Tubulin-folding cofactor B (TBCB), Bos taurus

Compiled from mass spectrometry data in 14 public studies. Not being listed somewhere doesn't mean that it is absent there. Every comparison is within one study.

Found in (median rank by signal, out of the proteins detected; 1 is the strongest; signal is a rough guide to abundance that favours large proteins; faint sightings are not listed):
* testis	rank 860 of 4400 (1 study)
* myoblasts	rank 1100 of 4800 (1 study)
* MDBK cells	rank 920 of 3100 (1 study)
* MDBK cells (Bos taurus with Caprine alphaherpesvirus 1)	rank 980 of 3100 (1 study)
* cumulus cells	rank 1000 of 2100 (1 study)
* arcuate nucleus	rank 1500 of 4300 (1 study)
* corpus luteum	rank 1000 of 1700 (1 study)
* rumen epithelium	rank 1400 of 3000 (1 study)
* kidney	rank 1900 of 5200 (1 study)
* anterior pituitary	rank 1900 of 3800 (1 study)
* granulosa cells	rank 2000 of 4100 (1 study)
* blastocyst	rank 1500 of 2300 (1 study)
* sperm	rank 1600 of 2500 (1 study)
* submandibular gland	rank 2100 of 3100 (1 study)

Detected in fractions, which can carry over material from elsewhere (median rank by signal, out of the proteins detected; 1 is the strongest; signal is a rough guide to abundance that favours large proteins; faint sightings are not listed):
* lens cortex, soluble fraction	rank 190 of 710 (1 study)

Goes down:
* corpus luteum of German Fleckvieh dairy cows | pregnancy month >7 vs month 1-2 | 1.5x (n=8)

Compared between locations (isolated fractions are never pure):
* insoluble fraction of lens cortex fiber cells from bovine lenses | outer cortex region 2 vs inner cortex | 2.3x lower (n=4)